**Monoglyceride lipase (Mgll) in Rattus norvegicus**

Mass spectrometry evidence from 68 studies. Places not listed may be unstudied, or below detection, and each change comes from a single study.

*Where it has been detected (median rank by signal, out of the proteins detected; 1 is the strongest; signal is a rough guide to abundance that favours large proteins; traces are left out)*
- NR8383 cells | rank 290 of 3700 (2 studies, 120 to 460)
- NR8383 macrophages | rank 180 of 1300 (1 study)
- kidney tubules | rank 400 of 5900 (1 study)
- urine | rank 280 of 1900 (1 study)
- trigeminal ganglion | rank 450 of 4800 (1 study)
- glomerulus | rank 750 of 6200 (1 study)
- cochlea | rank 440 of 2000 (1 study)
- cerebral cortex | rank 670 of 3900 (1 study)
- kidney | rank 740 of 4000 (6 studies, 380 to 960)
- neocortex | rank 740 of 3300 (1 study)
- medial prefrontal cortex | rank 910 of 4500 (1 study)
- frontal cortex | rank 1000 of 5800 (2 studies, 690 to 1400)
- spermatids | rank 970 of 4200 (1 study)
- left ventricle | rank 1100 of 5400 (1 study)
- right ventricle | rank 1100 of 5300 (1 study)
- lateral septum | rank 990 of 3800 (1 study)
- hippocampus | rank 1100 of 4400 (9 studies, middle half 1100 to 1200)
- nucleus accumbens | rank 1300 of 5900 (2 studies)
- spermatocytes | rank 1200 of 4300 (1 study)
- spinal cord | rank 1300 of 5500 (4 studies, 930 to 1700)
- cerebellum molecular layer | rank 1400 of 5100 (1 study)
- right atrium | rank 1500 of 5700 (1 study)
- heart | rank 1400 of 4400 (7 studies, 880 to 2700)
- left atrium | rank 1600 of 5600 (1 study)
- brain | rank 1200 of 3000 (8 studies, middle half 960 to 1400)
- liver | rank 1300 of 3400 (11 studies, middle half 1100 to 1700)
- heart left ventricle | rank 1400 of 3300 (4 studies, 1300 to 1500)
- muscle | rank 980 of 1400 (1 study)
- cerebellar white matter | rank 1800 of 4900 (1 study)
- lung | rank 1900 of 5100 (3 studies, 1700 to 2100)
- testis | rank 1500 of 3000 (4 studies, 1000 to 2000)
- medial amygdala | rank 1900 of 4500 (1 study)
- skeletal muscle | rank 1700 of 3400 (1 study)
- heart ventricle | rank 1400 of 2100 (1 study)
- spleen | rank 1800 of 2600 (1 study)
- cortical neurons | rank 2500 of 4700 (1 study)
- neurointermediate lobe of pituitary | rank 3700 of 7800 (1 study)
- INS-1E cells | rank 4800 of 10000 (1 study)
- bone marrow mesenchymal stromal cells | rank 4200 of 7300 (1 study)

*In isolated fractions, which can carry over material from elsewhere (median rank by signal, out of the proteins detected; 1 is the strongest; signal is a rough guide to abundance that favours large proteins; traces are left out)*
- brain, synaptic vesicles | rank 350 of 3200 (1 study)
- prefrontal cortex, synaptosomes | rank 350 of 1800 (1 study)
- liver, microsomes | rank 840 of 5400 (1 study)
- hippocampus, synaptosomes | rank 530 of 2100 (1 study)
- frontal cortex, synaptosomes | rank 1300 of 6700 (1 study)

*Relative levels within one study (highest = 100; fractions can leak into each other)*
- left ventricle 100, right ventricle 93, right atrium 51, left atrium 48
- kidney 100, brain 56, testis 32, liver 28, down to spleen 13
- kidney 100, testis 28, skeletal muscle 25, lung 19
- microvascular fragment spheroids 100, angiotumoroids 44

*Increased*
- angiotumoroid (tumor cells plus microvascular fragments) vs tumor cell spheroid [angiotumoroids of primary rat breast tumor cells co-cultured with adipose-derived microvascular fragments in low-attachment culture vs spheroids of primary rat breast tumor cells grown in low-attachment culture]: quantified only in Angiotumoroid (n=4)
- iE-DAP (24 h) vs untreated [rat alveolar macrophage NR8383 cells]: 1.6× (n=4)
- 6 days of differentiation vs undifferentiated [primary oligodendrocyte precursor cells from neonatal rat cortex, differentiated in culture]: 7.4× (n=2)
- 9 days of differentiation vs undifferentiated [primary oligodendrocyte precursor cells from neonatal rat cortex, differentiated in culture]: 12× (n=2)
- 2 µM tebufenpyrad (24 h) vs DMSO solvent control [primary rat hepatocytes in culture]: 1.8× (n=3)

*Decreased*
- angiotumoroid (tumor cells plus microvascular fragments) vs microvascular fragment spheroid [angiotumoroids of primary rat breast tumor cells co-cultured with adipose-derived microvascular fragments in low-attachment culture vs spheroids of rat adipose-derived microvascular fragments grown in low-attachment culture]: 2.3× (n=4)
- NHE6 knockout vs wild type [hippocampus of 8.5-month-old male rats]: 1.4× (n=7)

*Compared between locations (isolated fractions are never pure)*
- cytoplasm vs total lysate [Rattus norvegicus INS-1E cells]: 2.4× lower (n=3)
- membrane fraction vs total lysate [Rattus norvegicus INS-1E cells]: 1.6× lower (n=3)
- nucleus vs total lysate [Rattus norvegicus INS-1E cells]: 2.4× lower (n=3)
- kidney vs lung [Rattus norvegicus]: 7.1× higher (n=8, technical repeats)
- kidney vs liver [Rattus norvegicus]: 2.3× higher (n=3)
- tubules vs glomeruli, after ex vivo perifusion [Rattus norvegicus]: 2.3× higher (n=3)
- left atrium vs left ventricle [heart tissue of rats]: 2× lower (n=3)
- liver vs brain [Rattus norvegicus]: 2.1× lower (n=8, technical repeats)
- lung vs kidney [Rattus norvegicus]: 5.5× lower (n=4)
- right atrium vs right ventricle [heart tissue of rats]: 1.8× lower (n=3)
- leg muscle vs kidney [Rattus norvegicus]: 3.7× lower (n=4)
- testis vs liver, both fresh frozen [Rattus norvegicus]: 1.5× higher (n=4)
- testis vs kidney [Rattus norvegicus]: 3.4× lower (n=4)